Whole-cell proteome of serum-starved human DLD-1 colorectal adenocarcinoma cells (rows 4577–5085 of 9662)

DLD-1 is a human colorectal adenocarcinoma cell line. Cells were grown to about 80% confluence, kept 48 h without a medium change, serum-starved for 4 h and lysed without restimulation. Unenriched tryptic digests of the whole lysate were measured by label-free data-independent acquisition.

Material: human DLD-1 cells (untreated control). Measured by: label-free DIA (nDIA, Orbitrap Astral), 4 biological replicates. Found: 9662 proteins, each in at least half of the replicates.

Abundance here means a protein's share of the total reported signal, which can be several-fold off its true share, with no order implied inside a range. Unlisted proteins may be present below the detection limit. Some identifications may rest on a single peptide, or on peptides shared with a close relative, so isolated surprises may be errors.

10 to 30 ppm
symbol	description
AAR2	Protein AAR2 homolog
ABCC11	ATP-binding cassette sub-family C member 11
ABR	Active breakpoint cluster region-related protein
ACSF3	Malonate--CoA ligase ACSF3, mitochondrial
ADAMTS5	A disintegrin and metalloproteinase with thrombospondin motifs 5
AFF4	AF4/FMR2 family member 4
AGAP3	Arf-GAP with GTPase, ANK repeat and PH domain-containing protein 3
AGPAT1	1-acyl-sn-glycerol-3-phosphate acyltransferase alpha
AGTRAP	Type-1 angiotensin II receptor-associated protein
AHNAK2	Protein AHNAK2
AHR	Aryl hydrocarbon receptor
ALG1	Chitobiosyldiphosphodolichol beta-mannosyltransferase
AMZ2	Archaemetzincin-2
ANK2	Ankyrin-2
ANKS1A	Ankyrin repeat and SAM domain-containing protein 1A
ARHGEF11	Rho guanine nucleotide exchange factor 11
ARHGEF5	Rho guanine nucleotide exchange factor 5
ARID2	AT-rich interactive domain-containing protein 2
ARIH2	E3 ubiquitin-protein ligase ARIH2
ARK2N	Protein ARK2N
ARL15	ADP-ribosylation factor-like protein 15
ARL5B	ADP-ribosylation factor-like protein 5B
ASAP1	Arf-GAP with SH3 domain, ANK repeat and PH domain-containing protein 1
ASCC1	Activating signal cointegrator 1 complex subunit 1
ASMTL	Probable bifunctional dTTP/UTP pyrophosphatase/methyltransferase protein
ATF7IP	Activating transcription factor 7-interacting protein 1
ATL1	Atlastin-1
ATM	Serine-protein kinase ATM
ATP2B4	Plasma membrane calcium-transporting ATPase 4
ATP6V0A2	V-type proton ATPase 116 kDa subunit a 2
ATR	Serine/threonine-protein kinase ATR
ATRAID	All-trans retinoic acid-induced differentiation factor
ATRX	Transcriptional regulator ATRX
AVEN	Cell death regulator Aven
B3GAT3	Galactosylgalactosylxylosylprotein 3-beta-glucuronosyltransferase 3
BAG1	BAG family molecular chaperone regulator 1
BBX	HMG box transcription factor BBX
BET1	BET1 homolog
BOD1L1	Biorientation of chromosomes in cell division protein 1-like 1
BPTF	Nucleosome-remodeling factor subunit BPTF
BRAF	Serine/threonine-protein kinase B-raf
BRD1	Bromodomain-containing protein 1
BRD2	Bromodomain-containing protein 2
BRD8	Bromodomain-containing protein 8
BRIP1	Fanconi anemia group J protein
BSPRY	B box and SPRY domain-containing protein
BUB1B	Mitotic checkpoint serine/threonine-protein kinase BUB1 beta
BUD13	BUD13 homolog
C1D	Nuclear nucleic acid-binding protein C1D
C1orf198	Uncharacterized protein C1orf198
C1orf226	Uncharacterized protein C1orf226
C3orf38	Uncharacterized protein C3orf38
C9orf50	Uncharacterized protein C9orf50
C9orf78	Splicing factor C9orf78
CADPS2	Calcium-dependent secretion activator 2
CALCOCO2	Calcium-binding and coiled-coil domain-containing protein 2
CAMSAP1	Calmodulin-regulated spectrin-associated protein 1
CAMSAP2	Calmodulin-regulated spectrin-associated protein 2
CAMSAP3	Calmodulin-regulated spectrin-associated protein 3
CANT1	Soluble calcium-activated nucleotidase 1
CASP2	Caspase-2
CASTOR1	Cytosolic arginine sensor for mTORC1 subunit 1
CCDC71L	Coiled-coil domain-containing protein 71L
CCNA2	Cyclin-A2
CCNT1	Cyclin-T1
CD58	Lymphocyte function-associated antigen 3
CD82	CD82 antigen
CD99L2	CD99 antigen-like protein 2
CDC25C	M-phase inducer phosphatase 3
CDC26	Anaphase-promoting complex subunit CDC26
CDCA5	Sororin
CDK5RAP1	Mitochondrial tRNA methylthiotransferase CDK5RAP1
CDK8	Cyclin-dependent kinase 8
CENPC	Centromere protein C
CENPM	Centromere protein M
CENPS	Centromere protein S
CEP170B	Centrosomal protein of 170 kDa protein B
CETN2	Centrin-2
CFAP298	Cilia- and flagella-associated protein 298
CHAF1A	Chromatin assembly factor 1 subunit A
CHCHD10	Coiled-coil-helix-coiled-coil-helix domain-containing protein 10, mitochondrial
CHM	Rab proteins geranylgeranyltransferase component A 1
CHURC1	Protein Churchill
CISD1	CDGSH iron-sulfur domain-containing protein 1
CIZ1	Cip1-interacting zinc finger protein
CKAP2	Cytoskeleton-associated protein 2
CLCN3	H(+)/Cl(-) exchange transporter 3
CLIP2	CAP-Gly domain-containing linker protein 2
CMC2	COX assembly mitochondrial protein 2 homolog
CMTM6	CKLF-like MARVEL transmembrane domain-containing protein 6
CMTM7	CKLF-like MARVEL transmembrane domain-containing protein 7
CNBP	CCHC-type zinc finger nucleic acid binding protein
COMMD6	COMM domain-containing protein 6
COQ6	Ubiquinone biosynthesis monooxygenase COQ6, mitochondrial
COX19	Cytochrome c oxidase assembly protein COX19
CRYL1	Lambda-crystallin homolog
CSF1R	Macrophage colony-stimulating factor 1 receptor
CSRP2	Cysteine and glycine-rich protein 2
CTH	Cystathionine gamma-lyase
CTSH	Pro-cathepsin H
CTSL	Procathepsin L
CTU2	Cytoplasmic tRNA 2-thiolation protein 2
CUTC	Copper homeostasis protein cutC homolog
CYB5R2	NADH-cytochrome b5 reductase 2
CYBC1	Cytochrome b-245 chaperone 1
DAGLB	Diacylglycerol lipase-beta
DAPK3	Death-associated protein kinase 3
DBN1	Drebrin
DDX11	ATP-dependent DNA helicase DDX11
DDX60	Probable ATP-dependent RNA helicase DDX60
DECR2	Peroxisomal 2,4-dienoyl-CoA reductase [(3E)-enoyl-CoA-producing]
DESI1	Desumoylating isopeptidase 1
DGCR8	Microprocessor complex subunit DGCR8
DGUOK	Deoxyguanosine kinase, mitochondrial
DHODH	Dihydroorotate dehydrogenase (quinone), mitochondrial
DHRS1	Dehydrogenase/reductase SDR family member 1
DHRS11	Dehydrogenase/reductase SDR family member 11
DHX34	Probable ATP-dependent RNA helicase DHX34
DIAPH3	Protein diaphanous homolog 3
DIP2A	Disco-interacting protein 2 homolog A
DLG3	Disks large homolog 3
DMXL1	DmX-like protein 1
DNAJC13	DnaJ homolog subfamily C member 13
DNAJC16	DnaJ homolog subfamily C member 16
DNAJC21	DnaJ homolog subfamily C member 21
DOP1B	Protein DOP1B
DPH2	2-(3-amino-3-carboxypropyl)histidine synthase subunit 2
DPY19L1	Protein C-mannosyl-transferase DPY19L1
DSN1	Kinetochore-associated protein DSN1 homolog
DTNBP1	Dysbindin
DVL1	Segment polarity protein dishevelled homolog DVL-1
DVL2	Segment polarity protein dishevelled homolog DVL-2
DYRK1B	Dual specificity tyrosine-phosphorylation-regulated kinase 1B
ECD	Protein ecdysoneless homolog
ECT2	Protein ECT2
EFR3A	Protein EFR3 homolog A
EGLN1	Egl nine homolog 1
EHMT2	Histone-lysine N-methyltransferase EHMT2
ELAVL4	ELAV-like protein 4
ELP5	Elongator complex protein 5
EMC6	ER membrane protein complex subunit 6
ENPP4	Bis(5'-adenosyl)-triphosphatase ENPP4
EPG5	Ectopic P granules protein 5 homolog
EPM2AIP1	EPM2A-interacting protein 1
EPS8L1	Epidermal growth factor receptor kinase substrate 8-like protein 1
ERBB2	Receptor tyrosine-protein kinase erbB-2
F8A1	40-kDa huntingtin-associated protein
FAM107B	Protein FAM107B
FAM111B	Serine protease FAM111B
FAM114A1	Protein NOXP20
FAM120B	Constitutive coactivator of peroxisome proliferator-activated receptor gamma
FAM184A	Protein FAM184A
FAM20B	Glycosaminoglycan xylosylkinase
FAM210A	Protein FAM210A
FBXO30	F-box only protein 30
FNBP4	Formin-binding protein 4
FOXA1	Hepatocyte nuclear factor 3-alpha
FUNDC2	FUN14 domain-containing protein 2
FUT8	Alpha-(1,6)-fucosyltransferase
GAL3ST2	Galactose-3-O-sulfotransferase 2
GCAT	2-amino-3-ketobutyrate coenzyme A ligase, mitochondrial
GDPD3	Lysophospholipase D GDPD3
GFM2	Ribosome-releasing factor 2, mitochondrial
GHDC	GH3 domain-containing protein
GIT2	ARF GTPase-activating protein GIT2
GMEB2	Glucocorticoid modulatory element-binding protein 2
GNG10	Guanine nucleotide-binding protein G(I)/G(S)/G(O) subunit gamma-10
GNPAT	Dihydroxyacetone phosphate acyltransferase
GON7	EKC/KEOPS complex subunit GON7
GPAT3	Glycerol-3-phosphate acyltransferase 3
GPATCH11	G patch domain-containing protein 11
GPR108	Protein GPR108
GSTCD	Glutathione S-transferase C-terminal domain-containing protein
GSTT1	Glutathione S-transferase theta-1
GTPBP6	Putative GTP-binding protein 6
HECTD4	Probable E3 ubiquitin-protein ligase HECTD4
HELZ	Probable helicase with zinc finger domain
HIRA	Protein HIRA
HMOX1	Heme oxygenase 1
HOMER1	Homer protein homolog 1
HS2ST1	Heparan sulfate 2-O-sulfotransferase 1
ID1	DNA-binding protein inhibitor ID-1
IFNGR1	Interferon gamma receptor 1
IFT74	Intraflagellar transport protein 74 homolog
IL1RN	Interleukin-1 receptor antagonist protein
INCENP	Inner centromere protein
INTS4	Integrator complex subunit 4
INTS8	Integrator complex subunit 8
INTS9	Integrator complex subunit 9
IPO13	Importin-13
IREB2	Iron-responsive element-binding protein 2
ISCU	Iron-sulfur cluster assembly enzyme ISCU
ITCH	E3 ubiquitin-protein ligase Itchy homolog
ITM2C	Integral membrane protein 2C
ITSN1	Intersectin-1
JAK1	Tyrosine-protein kinase JAK1
JUND	Transcription factor JunD
KAT7	Histone acetyltransferase KAT7
KATNA1	Katanin p60 ATPase-containing subunit A1
KEAP1	Kelch-like ECH-associated protein 1
KIAA0319L	Dyslexia-associated protein KIAA0319-like protein
KIAA1191	Putative monooxygenase p33MONOX
KIF13A	Kinesin-like protein KIF13A
KIF14	Kinesin-like protein KIF14
KIF20B	Kinesin-like protein KIF20B
KIF3A	Kinesin-like protein KIF3A
KIF3B	Kinesin-like protein KIF3B
KLHDC8A	Kelch domain-containing protein 8A
KMT2A	Histone-lysine N-methyltransferase 2A
KMT2B	Histone-lysine N-methyltransferase 2B
KNL1	Outer kinetochore KNL1 complex subunit KNL1
KRT71	Keratin, type II cytoskeletal 71
LATS1	Serine/threonine-protein kinase LATS1
LDAF1	Lipid droplet assembly factor 1
LENG8	Leukocyte receptor cluster member 8
LMBR1	Limb region 1 protein homolog
LPGAT1	Acyl-CoA:lysophosphatidylglycerol acyltransferase 1
LRCH1	Leucine-rich repeat and calponin homology domain-containing protein 1
LRRC42	Leucine-rich repeat-containing protein 42
LXN	Latexin
LYRM4	LYR motif-containing protein 4
LYSMD2	LysM and putative peptidoglycan-binding domain-containing protein 2
MAB21L4	Protein mab-21-like 4
MAEA	E3 ubiquitin-protein transferase MAEA
MAN1A1	Mannosyl-oligosaccharide 1,2-alpha-mannosidase IA
MAN1A2	Mannosyl-oligosaccharide 1,2-alpha-mannosidase IB
MAP4K5	Mitogen-activated protein kinase kinase kinase kinase 5
MAP7	Ensconsin
MAPRE3	Microtubule-associated protein RP/EB family member 3
MARK3	MAP/microtubule affinity-regulating kinase 3
MBLAC2	Acyl-coenzyme A thioesterase MBLAC2
MBTD1	MBT domain-containing protein 1
MCM3AP	Germinal-center associated nuclear protein
MECR	Enoyl-[acyl-carrier-protein] reductase, mitochondrial
MED11	Mediator of RNA polymerase II transcription subunit 11
MED13L	Mediator of RNA polymerase II transcription subunit 13-like
MED16	Mediator of RNA polymerase II transcription subunit 16
MED25	Mediator of RNA polymerase II transcription subunit 25
MED29	Mediator of RNA polymerase II transcription subunit 29
MEST	Mesoderm-specific transcript homolog protein
MET	Hepatocyte growth factor receptor
METTL17	Ribosome assembly protein METTL17, mitochondrial
METTL5	rRNA N(6)-adenosine-methyltransferase METTL5
MGME1	Mitochondrial genome maintenance exonuclease 1
MIA2	Melanoma inhibitory activity protein 2
MICAL3	[F-actin]-monooxygenase MICAL3
MICALL1	MICAL-like protein 1
MIER1	Mesoderm induction early response protein 1
MIOS	GATOR2 complex protein MIOS
MIS12	Protein MIS12 homolog
MLF2	Myeloid leukemia factor 2
MLKL	Mixed lineage kinase domain-like protein
MMADHC	Cobalamin trafficking protein CblD
MMP14	Matrix metalloproteinase-14
MNAT1	CDK-activating kinase assembly factor MAT1
MPHOSPH6	M-phase phosphoprotein 6
MPZL2	Myelin protein zero-like protein 2
MRPL30	Large ribosomal subunit protein uL30m
MSLN	Mesothelin
MT-ND5	NADH-ubiquinone oxidoreductase chain 5
MTERF3	Transcription termination factor 3, mitochondrial
MTG1	Mitochondrial ribosome-associated GTPase 1
MTHFSD	Methenyltetrahydrofolate synthase domain-containing protein
MTMR6	Phosphatidylinositol-3,5-bisphosphate 3-phosphatase MTMR6
MUC5AC	Mucin-5AC
MYO10	Unconventional myosin-X
NAGLU	Alpha-N-acetylglucosaminidase
NAXD	ATP-dependent (S)-NAD(P)H-hydrate dehydratase
NBEAL1	Neurobeachin-like protein 1
NCAPH2	Condensin-2 complex subunit H2
NCK2	Cytoplasmic protein NCK2
NEDD1	Protein NEDD1
NIPBL	Nipped-B-like protein
NOM1	Nucleolar MIF4G domain-containing protein 1
NOTCH2	Neurogenic locus notch homolog protein 2
NRDE2	Nuclear exosome regulator NRDE2
NSL1	Kinetochore-associated protein NSL1 homolog
NT5C3A	Cytosolic 5'-nucleotidase 3A
NXT1	NTF2-related export protein 1
OARD1	ADP-ribose glycohydrolase OARD1
OPTN	Optineurin
OSBPL1A	Oxysterol-binding protein-related protein 1
OSGEPL1	tRNA N6-adenosine threonylcarbamoyltransferase, mitochondrial
OTUD4	OTU domain-containing protein 4
OTUD7B	OTU domain-containing protein 7B
OTULIN	Ubiquitin thioesterase otulin
P4HTM	Transmembrane prolyl 4-hydroxylase
PACS1	Phosphofurin acidic cluster sorting protein 1
PARP9	Protein mono-ADP-ribosyltransferase PARP9
PARS2	Probable proline--tRNA ligase, mitochondrial
PATJ	InaD-like protein
PBXIP1	Pre-B-cell leukemia transcription factor-interacting protein 1
PCNT	Pericentrin
PCP4	Calmodulin regulator protein PCP4
PCYOX1L	Prenylcysteine oxidase 1-like
PDE4DIP	Myomegalin
PDK1	[Pyruvate dehydrogenase (acetyl-transferring)] kinase isozyme 1, mitochondrial
PDK3	[Pyruvate dehydrogenase (acetyl-transferring)] kinase isozyme 3, mitochondrial
PDZD11	PDZ domain-containing protein 11
PDZD8	PDZ domain-containing protein 8
PEX13	Peroxisomal membrane protein PEX13
PFKFB4	6-phosphofructo-2-kinase/fructose-2,6-bisphosphatase 4
PHACTR4	Phosphatase and actin regulator 4
PHF14	PHD finger protein 14
PHRF1	PHD and RING finger domain-containing protein 1
PI4K2B	Phosphatidylinositol 4-kinase type 2-beta
PICK1	PRKCA-binding protein
PIGK	GPI-anchor transamidase
PIP5K1A	Phosphatidylinositol 4-phosphate 5-kinase type-1 alpha
PISD	Phosphatidylserine decarboxylase proenzyme, mitochondrial
PKMYT1	Membrane-associated tyrosine- and threonine-specific cdc2-inhibitory kinase
PKP4	Plakophilin-4
PLEKHF2	Pleckstrin homology domain-containing family F member 2
POLR2D	DNA-directed RNA polymerase II subunit RPB4
POLR2F	DNA-directed RNA polymerases I, II, and III subunit RPABC2
POLR2I	DNA-directed RNA polymerase II subunit RPB9
POLR3D	DNA-directed RNA polymerase III subunit RPC4
PPP4R3B	Serine/threonine-protein phosphatase 4 regulatory subunit 3B
PPP6R2	Serine/threonine-protein phosphatase 6 regulatory subunit 2
PRKCD	Protein kinase C delta type
PRKD2	Serine/threonine-protein kinase D2
PRNP	Major prion protein
PRORP	Mitochondrial ribonuclease P catalytic subunit
PRSS8	Prostasin
PRXL2B	Prostamide/prostaglandin F synthase
PSMB10	Proteasome subunit beta type-10
PSMG3	Proteasome assembly chaperone 3
PTPRA	Receptor-type tyrosine-protein phosphatase alpha
PTPRK	Receptor-type tyrosine-protein phosphatase kappa
PUS7L	Pseudouridylate synthase PUS7L
PYROXD1	Pyridine nucleotide-disulfide oxidoreductase domain-containing protein 1
QPCTL	Glutaminyl-peptide cyclotransferase-like protein
QRSL1	Glutamyl-tRNA(Gln) amidotransferase subunit A, mitochondrial
RAB33B	Ras-related protein Rab-33B
RALGAPB	Ral GTPase-activating protein subunit beta
RANBP10	Ran-binding protein 10
RAPH1	Ras-associated and pleckstrin homology domains-containing protein 1
RASA1	Ras GTPase-activating protein 1
RBMS1	RNA-binding motif, single-stranded-interacting protein 1
RCOR3	REST corepressor 3
REEP4	Receptor expression-enhancing protein 4
REL	Proto-oncogene c-Rel
RETREG2	Reticulophagy regulator 2
RHPN2	Rhophilin-2
RIGI	Antiviral innate immune response receptor RIG-I
RIOK2	Serine/threonine-protein kinase RIO2
RLIG1	RNA ligase 1
RNF214	RING finger protein 214
RNF5	E3 ubiquitin-protein ligase RNF5
ROMO1	Reactive oxygen species modulator 1
RPAP2	Putative RNA polymerase II subunit B1 CTD phosphatase RPAP2
RPP14	Ribonuclease P protein subunit p14
RPS6KB2	Ribosomal protein S6 kinase beta-2
RRAGC	Ras-related GTP-binding protein C
RREB1	Ras-responsive element-binding protein 1
RRP36	Ribosomal RNA processing protein 36 homolog
RTF2	Replication termination factor 2
RUFY2	RUN and FYVE domain-containing protein 2
RUNX1T1	Protein CBFA2T1
RUSF1	RUS family member 1
SAMD4B	Protein Smaug homolog 2
SAMD9	Sterile alpha motif domain-containing protein 9
SASS6	Spindle assembly abnormal protein 6 homolog
SBF1	Myotubularin-related protein 5
SCAMP4	Secretory carrier-associated membrane protein 4
SCD5	Stearoyl-CoA desaturase 5
SCO2	Protein SCO2 homolog, mitochondrial
SCRN3	Secernin-3
SDE2	Splicing regulator SDE2
SDF2	Stromal cell-derived factor 2
SEC31A	Protein transport protein Sec31A
SEL1L	Protein sel-1 homolog 1
SELENOT	Thioredoxin reductase-like selenoprotein T
SESN2	Sestrin-2
SFSWAP	Splicing factor, suppressor of white-apricot homolog
SGF29	SAGA-associated factor 29
SGSH	N-sulphoglucosamine sulphohydrolase
SH3BP1	SH3 domain-binding protein 1
SIPA1	Signal-induced proliferation-associated protein 1
SIRT1	NAD-dependent protein deacetylase sirtuin-1
SIRT6	NAD-dependent protein deacylase sirtuin-6
SKA3	Spindle and kinetochore-associated protein 3
SKIC2	Superkiller complex protein 2
SLBP	Histone RNA hairpin-binding protein
SLC12A4	Solute carrier family 12 member 4
SLC12A7	Solute carrier family 12 member 7
SLC25A15	Mitochondrial ornithine transporter 1
SLC25A23	Mitochondrial adenyl nucleotide antiporter SLC25A23
SLC25A32	Solute carrier family 25 member 32
SLC30A5	Proton-coupled zinc antiporter SLC30A5
SLC30A9	Proton-coupled zinc antiporter SLC30A9, mitochondrial
SLC35A2	UDP-galactose translocator
SLC35C1	GDP-fucose transporter 1
SLC38A1	Sodium-coupled neutral amino acid symporter 1
SLC67A1	Solute carrier family 67 member A1
SLC7A2	Cationic amino acid transporter 2
SLC7A6	Y+L amino acid transporter 2
SMAP2	Stromal membrane-associated protein 2
SMARCA2	SWI/SNF-related matrix-associated actin-dependent regulator of chromatin subfamily A member 2
SNX15	Sorting nexin-15
SNX7	Sorting nexin-7
SOAT1	Sterol O-acyltransferase 1
SOS1	Son of sevenless homolog 1
SP100	Nuclear autoantigen Sp-100
SP3	Transcription factor Sp3
SPAST	Spastin
SPDL1	Protein Spindly
SPECC1L	Cytospin-A
SPEN	Msx2-interacting protein
SRCAP	Helicase SRCAP
SRGAP2	SLIT-ROBO Rho GTPase-activating protein 2
SS18	Protein SSXT
SSH3	Protein phosphatase Slingshot homolog 3
STARD10	START domain-containing protein 10
STEEP1	STING ER exit protein
STK17B	Serine/threonine-protein kinase 17B
STK38L	Serine/threonine-protein kinase 38-like
STX3	Syntaxin-3
SUN1	SUN domain-containing protein 1
SYK	Tyrosine-protein kinase SYK
SYVN1	E3 ubiquitin-protein ligase synoviolin
TACC3	Transforming acidic coiled-coil-containing protein 3
TAF10	Transcription initiation factor TFIID subunit 10
TAGLN	Transgelin
TANGO2	Transport and Golgi organization protein 2 homolog
TAOK3	Serine/threonine-protein kinase TAO3
TBCK	TBC domain-containing protein kinase-like protein
TBP	TATA-box-binding protein
TBPL1	TATA box-binding protein-like 1
TBX3	T-box transcription factor TBX3
TCF20	Transcription factor 20
TDP1	Tyrosyl-DNA phosphodiesterase 1
TENM3	Teneurin-3
TIMM10B	Mitochondrial import inner membrane translocase subunit Tim10 B
TIMM17B	Mitochondrial import inner membrane translocase subunit Tim17-B
TIMMDC1	Complex I assembly factor TIMMDC1, mitochondrial
TIMP1	Metalloproteinase inhibitor 1
TMED8	Protein TMED8
TMEM126B	Complex I assembly factor TMEM126B, mitochondrial
TMEM160	Transmembrane protein 160
TMEM167B	Protein kish-B
TMEM179B	Transmembrane protein 179B
TMEM201	Transmembrane protein 201
TMEM223	Transmembrane protein 223
TMEM45B	Transmembrane protein 45B
TMEM50A	Transmembrane protein 50A
TMEM65	Transmembrane protein 65
TMF1	TATA element modulatory factor
TNIP1	TNFAIP3-interacting protein 1
TOR1B	Torsin-1B
TP53	Cellular tumor antigen p53
TRAF6	TNF receptor-associated factor 6
TRAPPC11	Trafficking protein particle complex subunit 11
TRAPPC6B	Trafficking protein particle complex subunit 6B
TRIM2	Tripartite motif-containing protein 2
TRIM4	E3 ubiquitin-protein ligase TRIM4
TSEN54	tRNA-splicing endonuclease subunit Sen54
TSPAN14	Tetraspanin-14
TSPAN4	Tetraspanin-4
TSPAN8	Tetraspanin-8
TTF2	Transcription termination factor 2
TUBAL3	Tubulin alpha chain-like 3
TXNDC15	Thioredoxin domain-containing protein 15
TYW5	tRNA wybutosine-synthesizing protein 5
UBAP1	Ubiquitin-associated protein 1
UBB/UBC	Polyubiquitin-B
UBE2B	Ubiquitin-conjugating enzyme E2 B
UBE2G2	Ubiquitin-conjugating enzyme E2 G2
UBR2	E3 ubiquitin-protein ligase UBR2
UNC93B1	Protein unc-93 homolog B1
UPP1	Uridine phosphorylase 1
UQCC5	Ubiquinol-cytochrome c reductase complex assembly factor 5
USP22	Ubiquitin carboxyl-terminal hydrolase 22
USP25	Ubiquitin carboxyl-terminal hydrolase 25
USP28	Ubiquitin carboxyl-terminal hydrolase 28
USP36	Ubiquitin carboxyl-terminal hydrolase 36
VEZF1	Vascular endothelial zinc finger 1
VIPAS39	Spermatogenesis-defective protein 39 homolog
VPS13A	Intermembrane lipid transfer protein VPS13A
VPS13D	Intermembrane lipid transfer protein VPS13D
VPS37B	Vacuolar protein sorting-associated protein 37B
VPS50	Syndetin
VSNL1	Visinin-like protein 1
WARS2	Tryptophan--tRNA ligase, mitochondrial
WDFY1	WD repeat and FYVE domain-containing protein 1
WDR45B	WD repeat domain phosphoinositide-interacting protein 3
WDR76	WD repeat-containing protein 76
WEE1	Wee1-like protein kinase
WRNIP1	ATPase WRNIP1
WWP1	NEDD4-like E3 ubiquitin-protein ligase WWP1
XXYLT1	Xyloside xylosyltransferase 1
YPEL5	Protein yippee-like 5
ZC2HC1A	Zinc finger C2HC domain-containing protein 1A
ZC3H4	Zinc finger CCCH domain-containing protein 4
ZCRB1	Zinc finger CCHC-type and RNA-binding motif-containing protein 1
ZDHHC20	Palmitoyltransferase ZDHHC20
ZDHHC5	Palmitoyltransferase ZDHHC5
ZFYVE16	Zinc finger FYVE domain-containing protein 16
ZMYM2	Zinc finger MYM-type protein 2
ZMYM4	Zinc finger MYM-type protein 4
ZNF148	Zinc finger protein 148
ZNF217	Zinc finger protein 217
ZNF414	Zinc finger protein 414
ZNF579	Zinc finger protein 579
ZNF609	Zinc finger protein 609
ZNF668	Zinc finger protein 668
ZNF687	Zinc finger protein 687
ZNF706	Zinc finger protein 706
ZNHIT6	Box C/D snoRNA protein 1